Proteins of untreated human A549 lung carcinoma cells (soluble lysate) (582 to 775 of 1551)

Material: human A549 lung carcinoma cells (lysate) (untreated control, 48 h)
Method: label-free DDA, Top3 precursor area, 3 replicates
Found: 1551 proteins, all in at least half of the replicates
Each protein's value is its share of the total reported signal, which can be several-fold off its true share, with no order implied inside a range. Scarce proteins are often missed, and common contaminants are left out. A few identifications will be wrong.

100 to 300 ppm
AIMP1
AK1
AKT1S1
ALDH2
ALDH9A1
ANXA11
APP
ARCN1
ATP1A1
ATP2A2
ATP5PO
B2M
BCLAF1
BTF3
BUB3
CAD
CAND1
CAPZA1
CAPZB
CCAR1
CD2BP2
CDC37
CDK1
CDK18
CEP170
CHCHD4
CMPK1
CNN3
COPA
COX5A
COX5B
CPLX2
CRYZ
CSE1L
CYB5B
DCTN1
DDX39B
DEK
DNAJB1
DNAJC9
EGFR
EHD2
EIF1AX
EIF2S1
EIF4EBP1
EPB41L2
ERP44
ETF1
FARSB
FBN1
FKBP10
GLO1
GLRX3
GLUD1
GORASP2
GOT1
GRSF1
GSTO1
H2AZ2
HADHB
HCFC1
HDGFL2
HMGCS1
HNRNPL
HP1BP3
HPGD
HSPG2
IGFBP4
IK
IMPDH2
IRGQ
IST1
KARS1
KYNU
LIN7C
LRPPRC
LRRC59
LSM14A
LUC7L
LUZP1
M6PR
MAT2A
MAVS
MRE11
NDRG1
NDUFS1
NFU1
NONO
NPEPPS
NR3C1
NUP214
OXSR1
PACSIN2
PAFAH1B1
PAFAH1B3
PAICS
PALLD
PDCD5
PGRMC1
PGRMC2
PIN1
PIR
PLOD2
POLR1G
PRDX4
PRMT1
PRNP
PRPF19
PSAT1
PSMA2
PSMA4
PSMA7
PSMB1
PSMC4
PSMC5
PSMC6
PYGB
RAB5C
RAP1B
RBBP4
RBM4B
RPL14
RPL15
RPL21
RPL27
RPL27A
RPL30
RPL9
RPS19
RPS25
RPS6
S100A10
S100A4
SARNP
SCP2
SDF4
SF3B1
SF3B3
SGTA
SLC25A3
SMAP
SNX2
SNX5
SPTBN2
SRSF11
ST13
SUGT1
SUMF2
SUMO1
TACC1
TFG
TFRC
TIAL1
TMED2
TMED9
TMOD3
TNPO1
TPP1
TPT1
TRIR
TSSC4
TTC1
TUBB2A
TUBB6
TXLNA
UBAP2
UBE2L3
UBE2M
URI1
USP14
WASF2
WNK1
YTHDF2
ZC3HAV1

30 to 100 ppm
AGR2
ARF5
CLU
CTPS1
DLST
HARS1
LACTB2
MGST1
MUC5AC
NPTN
NUDT5
PSPC1
PUF60
RPL34
RPS26
SAP30BP
SART1
SKIC8
SMOC1
U2AF2